**SLC35B1 (Solute carrier family 35 member B1) in Homo sapiens**

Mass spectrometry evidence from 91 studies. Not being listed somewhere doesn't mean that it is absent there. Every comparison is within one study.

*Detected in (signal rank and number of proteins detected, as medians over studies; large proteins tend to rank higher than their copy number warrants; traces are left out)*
- 2-cell embryo; no. 2000 of 6100 (1 study)
- CaOV3 cells; no. 1900 of 5000 (1 study)
- iPSC-derived endothelial cells; no. 2200 of 6700 (1 study)
- germinal vesicle oocytes; no. 2400 of 6000 (1 study)
- SW1463 cells; no. 2900 of 8600 (1 study)
- hepatocytes; no. 2300 of 4800 (2 studies, 1700 to 2900)
- MIA PaCa-2 cells; no. 3100 of 8600 (1 study)
- HEK293T cells; no. 3100 of 7200 (5 studies, 2000 to 4700)
- HCT116 cells; no. 3300 of 7900 (4 studies, 2100 to 6100)
- cultured adipocytes; no. 2900 of 6000 (1 study)
- OV231 cells; no. 3400 of 7200 (1 study)
- HEK293 cells; no. 3600 of 7500 (7 studies, 2900 to 4700)
- BE(2)-C cells; no. 3600 of 7400 (1 study)
- OVCAR-3 cells; no. 3600 of 7300 (1 study)
- myocardium; no. 3400 of 6000 (1 study)
- PSN1 cells; no. 4100 of 8900 (1 study)
- iPSC-derived cardiomyocytes; no. 3500 of 6300 (2 studies, 3100 to 4000)
- NCI-H660 cells; no. 4400 of 9500 (1 study)
- peripheral blood mononuclear cells; no. 3700 of 6600 (1 study)
- 22Rv1 cells; no. 3600 of 6300 (2 studies, 3100 to 4100)
- HMy2.C1R cells; no. 4000 of 7700 (1 study)
- iPSC-derived astrocytes; no. 3300 of 5200 (1 study)
- liver sinusoidal endothelial cells; no. 3900 of 6800 (1 study)
- stem cell-derived islets; no. 3200 of 4700 (1 study)
- jejunal enterocytes; no. 3700 of 6200 (1 study)
- HepG2 cells; no. 4400 of 8300 (4 studies, 4200 to 6200)
- cultured cancer cells; no. 4400 of 8300 (1 study)
- A549 cells (Homo sapiens with Influenza B virus); no. 3700 of 5300 (1 study)
- MFM223 and MDA-MB-231 cells; no. 4200 of 6900 (1 study)
- DLD-1 cells; no. 5000 of 9300 (2 studies, 4300 to 5600)
- U2OS cells; no. 4200 of 6600 (3 studies, 1700 to 5600)
- Huh7 cells; no. 4800 of 8600 (2 studies, 3600 to 6000)
- jejunal mucosa; no. 4200 of 6400 (1 study)
- prostate cancer organoids; no. 4400 of 7100 (1 study)
- HUVEC; no. 4500 of 7300 (2 studies, 3000 to 5900)
- K562 cells; no. 4500 of 7500 (4 studies, 3800 to 5900)
- iPSC-derived neurons; no. 4400 of 6900 (3 studies, 3900 to 4500)
- LNCaP cells; no. 4900 of 8800 (1 study)
- iPSC-derived macrophages; no. 5000 of 9100 (1 study)
- T-REx-293 cells; no. 5000 of 8900 (1 study)
- MCF7 cells; no. 4700 of 7600 (2 studies, 4300 to 5000)
- IMR-90 cells; no. 4700 of 7500 (1 study)
- HT-1080 cells; no. 5100 of 8900 (1 study)
- hepatic stellate cells; no. 4400 of 6400 (1 study)
- sperm; no. 4500 of 6800 (2 studies, 3300 to 5700)
- jejunal enteroids; no. 4700 of 6700 (1 study)
- KM12SM cells; no. 4700 of 6700 (1 study)
- iPSC-derived dopaminergic neurons; no. 5500 of 8800 (1 study)
- blood outgrowth endothelial cells; no. 5400 of 8300 (1 study)
- PC-3 cells; no. 5300 of 7900 (2 studies, 4800 to 5900)
- cardiac endothelial cells; no. 5600 of 8400 (1 study)
- liver endothelial cells; no. 5700 of 8400 (1 study)
- kidney endothelial cells; no. 5800 of 8500 (1 study)
- MDA-MB-231 cells; no. 6100 of 9300 (3 studies, 3000 to 6500)
- ovarian tumor; no. 6200 of 8900 (1 study)

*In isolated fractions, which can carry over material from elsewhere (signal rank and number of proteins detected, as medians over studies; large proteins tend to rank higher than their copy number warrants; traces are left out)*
- HCT116 cells, nucleus; no. 960 of 4700 (1 study)
- glioblastoma cells, mitochondria-associated membranes; no. 1800 of 7500 (1 study)

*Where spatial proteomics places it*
- endoplasmic reticulum; HEK293 cells, SGBS adipocytes

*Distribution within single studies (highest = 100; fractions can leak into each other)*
- MCF7 cells 100, LCC2 cells 58, HCC70 cells 57, HCC1569 cells 54, down to SK-BR-3 cells 44
- HCC1419 cells 100, MCF7 cells 75, HCC1143 cells 55, T47D cells 53, down to BT-20 cells 42
- SK-N-AS cells 100, HEK293T cells 43, Jurkat cells 34, CAL-33 cells 28
- CaOV3 cells 100
- fractions of MDA-MB-231 cells: motile vesicles 100, large extracellular vesicles 82, blebbisomes 27, small extracellular vesicles 4

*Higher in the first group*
- human 22Rv1 prostate cancer cells vs human RWPE-1 benign prostate epithelial cells | 22Rv1 prostate cancer cells vs benign RWPE-1 cells, both in MEM | 2.1-fold (n=3)
- human A375 melanoma cells | CR-1-31-B (10 nM, 36 h) vs DMSO | 2.2-fold (n=4)
- BRAF-inhibitor-resistant human A375R melanoma cells selected with PLX4032 | CR-1-31-B (10 nM, 36 h) vs DMSO | 1.5-fold (n=4)
- surgically resected breast tissue from patients with triple-negative breast cancer | triple-negative breast tumor vs matched adjacent non-tumor tissue | 1.7-fold (n=9)
- human HEK293 wild-type cells | hypoxia (1% O2, 1 week) vs normoxia (21% O2) | 1.5-fold (n=3)
- human HEK293T cells | chronic heat stress 39 °C for 4 days vs 37 °C, Hsp90α knockout | 1.6-fold (n=3)
- proliferative early-passage human IMR90 lung fibroblasts | Inflachromene (5 days) vs untreated | 1.7-fold (n=3)
- human Ff-I01 iPSCs differentiated into hepatocyte-like cells in 2D culture | day 7 of differentiation vs day 0 iPSCs | 2.3-fold (n=3)
- human Ff-I01 iPSCs differentiated into hepatocyte-like cells in 2D culture | day 9 of differentiation vs day 0 iPSCs | 2.1-fold (n=3)
- human Ff-I01 iPSCs differentiated into hepatocyte-like cells in 2D culture | day 11 of differentiation vs day 0 iPSCs | 2.3-fold (n=3)
- human Ff-I01 iPSCs differentiated into hepatocyte-like cells in 2D culture | day 13 of differentiation vs day 0 iPSCs | 2.7-fold (n=3); this study has 2 more such comparisons
- immortalized human KM155C25 skeletal muscle satellite cells | differentiation day 2 (48 h) vs proliferating myoblasts (day -1) | 1.3-fold (n=3)
- immortalized human KM155C25 skeletal muscle satellite cells | differentiation day 3 (72 h) vs proliferating myoblasts (day -1) | 1.7-fold (n=3)
- immortalized human KM155C25 skeletal muscle satellite cells | differentiation day 4 (96 h) vs proliferating myoblasts (day -1) | 1.8-fold (n=3)
- human LNCaP cells | compound T (48 h) vs DMSO | 1.9-fold (n=3)
- membrane proteins from human lung adenocarcinoma cell lines | CL1-5 cell line vs CL1-0 cell line | 1.8-fold (n=3)
- human PC3 prostate cancer cells vs human RWPE-1 benign prostate epithelial cells | PC3 prostate cancer cells vs benign RWPE-1 cells, both in MEM | 1.9-fold (n=3)
- human PSN1 pancreatic cancer cells | JNJ-64619178 plus indisulam (96 h) vs DMSO | 1.7-fold (n=8)
- human ReNcell neural stem cells differentiated into neurons | day 3 vs day 0 of neuronal induction, 3D culture | 1.4-fold (n=2)
- human ReNcell neural stem cells differentiated into neurons | day 8 vs day 0 of neuronal induction, 3D culture | 1.6-fold (n=2)
- human ReNcell neural stem cells differentiated into neurons | day 18 vs day 0 of neuronal induction, 3D culture | 1.8-fold (n=2)
- in vitro differentiated human SGBS adipocytes | 10 µM TBBPA vs DMSO (8 days) | 2-fold (n=4)
- in vitro differentiated human SGBS adipocytes | 10 µM TBBPS vs DMSO (8 days) | 1.6-fold (n=4)
- in vitro differentiated human SGBS adipocytes | 10 µM TCBPS vs DMSO (8 days) | 1.6-fold (n=4)
- human SH-SY5Y neuroblastoma cells | differentiated vs undifferentiated, wild type | 2.9-fold (n=3)
- human SH-SY5Y neuroblastoma cells | FT671 vs DMSO, undifferentiated | 4.1-fold (n=3)
- human SH-SY5Y neuroblastoma cells | retinoic acid in 10% FBS for 6 days vs undifferentiated | 2.1-fold (n=3)

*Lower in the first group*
- migrasomes purified from human 786-O renal carcinoma cells | ITM2B knockdown vs control | 1.6-fold (n=3)
- human HAP1 TAP2 knockout cells | IFNγ vs untreated, in TAP2 knockout cells | 1.8-fold (n=3)
- human Huh7 hepatoma cells | MERS-CoV infection (24 h) vs mock | 1.6-fold (n=3)
- human U251 glioblastoma cells under continuous temozolomide treatment | temozolomide for 6 days vs untreated | quantified only in Day 0 (n=5)

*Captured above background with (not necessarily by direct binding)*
- anti-GFP BiCAP pull-downs from human HEK293T cells co-expressing V1 and V2 constructs | FAM134B BiCAP pull-down vs control vector pull-down, both with Torin 1 | quantified only in FAM134B Torin (n=3)

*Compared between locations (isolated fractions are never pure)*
- Homo sapiens | KURAMOCHI vs CAOV3 cells | quantified only in CAOV3 (n=6)
- extracellular vesicles from human MDA-MB-231 breast cancer cells | MoVes vs small EVs | 29-fold higher (n=3)